Title: Metabolites in human A-498 clear cell renal carcinoma cells grown in plasma-like medium (vehicle control)

A-498 is a human clear cell renal cell carcinoma line. These cells were grown in Human Plasma-Like Medium (HPLM), whose nutrient composition mimics human blood plasma, and received only the DMSO vehicle. They served as controls for treatment with a small-molecule inhibitor of the aspartate and glutamate transporter SLC1A1 (EAAT3). Metabolites were extracted in cold 80% methanol and measured by targeted HILIC tandem mass spectrometry.

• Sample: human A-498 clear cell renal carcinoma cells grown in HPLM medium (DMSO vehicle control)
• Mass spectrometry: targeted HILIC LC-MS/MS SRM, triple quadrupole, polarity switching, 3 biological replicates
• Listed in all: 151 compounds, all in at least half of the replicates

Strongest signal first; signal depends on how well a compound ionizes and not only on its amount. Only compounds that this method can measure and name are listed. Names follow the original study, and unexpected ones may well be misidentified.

Rank	Metabolite
1	Phosphorylcholine
2	Creatine
3	Glycerophosphocholine
4	Taurine
5	ATP
6	CAR 2:0
7	Carnitine
8	Histidine
9	Citric acid or Isocitric acid
10	Lactic acid
11	Leucine or Isoleucine
12	Glutathione
13	UTP
14	Glutamic acid
15	Citric acid
16	Betaine
17	Sarcosine
18	Glutathione disulfide
19	Pipecolic acid
20	Pantothenic acid
21	Alanine
22	Thiamine
23	N-Acetylalanine
24	NAD+
25	Hexose phosphate
26	UDP-glucose
27	ADP
28	3-Phosphoglyceric acid
29	Phenylalanine
30	Threonine
31	Malic acid
32	Fructose 1,6-bisphosphate
33	UDP-N-acetylglucosamine
34	Adenine
35	Serine
36	Nicotinamide
37	UDP
38	Ribose phosphate
39	Creatinine
40	Sedoheptulose 1,7-bisphosphate
41	Tryptophan
42	Tyrosine
43	AMP
44	Dihydroxyacetone phosphate
45	Phosphoenolpyruvic acid
46	GTP
47	NADP+
48	UDP-glucuronic acid
49	Thiamine pyrophosphate
50	Methylmalonic acid
51	Urea
52	Methionine
53	Succinic acid
54	Guanidoacetic acid
55	IDP
56	Cholesterol sulfate
57	Maleic acid
58	Cystathionine
59	2-Oxoisovaleric acid
60	Fumaric acid
61	S-Methylcysteine
62	Xanthine
63	Ornithine
64	Glucose 1-phosphate
65	Cholesterol
66	Aspartic acid
67	Hydroxyproline
68	Citraconic acid
69	2-Aminooctanoic acid
70	Gluconic acid
71	CMP
72	Asparagine
73	Geranyl pyrophosphate
74	Acetylphosphate
75	Phenylpropiolic acid
76	N-Acetylglucosamine 1-phosphate
77	Valine
78	dTTP
79	Pyroglutamic acid
80	2,3-Dihydroxybenzoic acid
81	Glucose 6-phosphate
82	Glyceraldehyde 3-phosphate
83	6-Phosphogluconic acid
84	Fructose 6-phosphate
85	Citramalic acid
86	Aconitic acid
87	Spermidine
88	Oxaloacetic acid
89	IMP
90	Erythrose 4-phosphate
91	Betaine aldehyde
92	dATP
93	Deoxyribose phosphate
94	Allantoin
95	Indole
96	Biotin
97	Cytosine
98	Pyridoxine
99	1,3-Bisphosphoglyceric acid
100	Kynurenic acid
101	Methionine sulfoxide
102	2-Oxobutanoic acid
103	Acetoacetic acid
104	Glucaric acid
105	NADH
106	dCTP
107	Indoleacrylic acid
108	GMP
109	Glutamine
110	Lysine
111	Nicotinic acid
112	Glucosamine
113	Xanthurenic acid
114	Carbamoylaspartic acid
115	FAD
116	2-Dehydrogluconic acid
117	Cytidine
118	Allantoic acid
119	Putrescine
120	2-Oxohexanoic acid
121	dAMP
122	6-Phosphogluconolactone
123	Hydroxyphenylacetic acid
124	Arginine
125	N-Acetylspermine
126	Cysteine
127	S-Adenosylhomocysteine
128	2-Deoxyglucose 6-phosphate
129	2-Isopropylmalic acid
130	Adenosine
131	Phenyllactic acid
132	N-Acetylglutamic acid
133	dCMP
134	Isocitric acid
135	Guanine
136	4-Aminobenzoic acid
137	Homocysteine
138	N-Carbamoylaspartic acid
139	Phosphoserine
140	dTMP
141	N-Acetylglutamine
142	5-Methyltetrahydrofolic acid
143	4-Hydroxybenzoic acid
144	Homoserine
145	Glucosamine 6-phosphate
146	Spermine
147	Argininosuccinic acid
148	N-Acetylspermidine
149	Trehalose or Sucrose
150	O-Acetylserine
151	Hydroxyphenylpyruvic acid

Choline metabolites lead the list, with phosphorylcholine and glycerophosphocholine among the most intense signals, alongside creatine, taurine, ATP, acetylcarnitine and carnitine. Many of these are also supplied by the plasma-like medium, so intracellular levels partly reflect uptake. Intensities in a targeted assay depend on how each compound ionizes, so they rank signals rather than give true concentrations.